== Polar metabolites of Aphaenogaster picea workers after two weeks at 4 °C versus 25 °C (negative mode) ==

Colonies of the freeze-avoidant forest ant Aphaenogaster picea were acclimated at 4 °C for two weeks or kept at 25 °C. About forty whole workers were pooled per sample, flash-frozen, and profiled for polar metabolites by negative-mode reversed-phase LC-MS. The study aimed to find compounds that might act as cryoprotectants, a role played in many cold-hardy insects by sugars, polyols and amino acids.

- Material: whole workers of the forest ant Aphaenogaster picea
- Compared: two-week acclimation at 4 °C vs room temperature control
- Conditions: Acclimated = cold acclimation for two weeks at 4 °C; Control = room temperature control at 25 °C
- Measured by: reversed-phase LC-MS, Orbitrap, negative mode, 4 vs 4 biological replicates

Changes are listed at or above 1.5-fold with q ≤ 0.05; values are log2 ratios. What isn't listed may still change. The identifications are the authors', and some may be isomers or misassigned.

Of 113 compounds tested, 2 were higher and 5 lower in “Acclimated” than in “Control”.

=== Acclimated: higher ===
name	log2_ratio
Allantoin	+2.1
Cystathionine	+1.6

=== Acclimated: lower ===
molecule	log2_ratio
Arachidonic acid	-3.7
Stachyose	-2.5
Lactic acid	-1.4
Glucuronic acid or Glucuronolactone or Galacturonic acid	-1.2
Glycerol 2-phosphate or Glycerol 3-phosphate	-1.1

Allantoin is up about fourfold in acclimated workers, pointing to increased breakdown of urate. Stachyose is down 5.8-fold. It is a plant oligosaccharide that most likely comes from food in the gut, so its drop may reflect reduced feeding in the cold. Lactate and glycerol phosphate are also lower, while cystathionine, an intermediate of the transsulfuration pathway, rises.